eutL (Bacterial microcompartment shell protein EutL) in Escherichia coli

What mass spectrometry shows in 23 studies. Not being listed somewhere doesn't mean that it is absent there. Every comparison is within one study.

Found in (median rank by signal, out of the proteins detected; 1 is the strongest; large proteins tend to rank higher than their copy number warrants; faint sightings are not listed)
- cultured cells (Escherichia coli with Escherichia phage hildybeyeler): #1200 of 2400 (1 study)
- cultured cells: #1100 of 2100 (16 studies, middle half 950 to 1300)
- biofilm: #1500 of 2400 (1 study)
- cultured cells (Escherichia coli with Escherichia virus T7): #1900 of 2700 (1 study)

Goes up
- Escherichia coli BW25113 cells grown anaerobically in LB with nitrate | tusA deletion vs wild type | quantified only in ΔtusA (n=3)
- engineered formatotrophic Escherichia coli K4 strains carrying the mevalonate pathway plasmid | evolved K4Me1 vs K4e parental strain, during mevalonate production | 2.1× (n=4)
- engineered formatotrophic Escherichia coli K4 strains carrying the mevalonate pathway plasmid | evolved K4Me2 vs K4e parental strain, during mevalonate production | 2× (n=4)
- soluble fraction of E. coli delta metC cells grown in minimal medium to stationary phase | Resc4 expression vs natural metC expression | 1.8× (n=3)

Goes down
- Escherichia coli K-12 MG1655 cells grown in Gutnick minimal medium and nitrogen-starved for 24 h | hfq deletion vs wild type | 1.3× (n=3)
- Escherichia coli ATCC 25922 cells grown in LB to early stationary phase | corramycin (0.125x MIC) vs DMSO | 2× (n=4)
- Escherichia coli BW25113 cells grown in Mueller Hinton broth, exponential phase | tolC ybjP double deletion vs wild type, exponential phase | 1.7× (n=3)